**beta-sarcoglycan (NP_001107759.1) in Sus scrofa**

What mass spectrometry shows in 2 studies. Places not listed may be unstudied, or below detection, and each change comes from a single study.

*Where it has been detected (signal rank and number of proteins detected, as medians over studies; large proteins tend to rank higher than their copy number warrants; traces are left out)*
• skeletal muscle (thigh) | rank 780 of 1700 (1 study)
• skeletal muscle (upper arm) | rank 940 of 1600 (1 study)
• skeletal muscle | rank 1100 of 1800 (2 studies, 890 to 1400)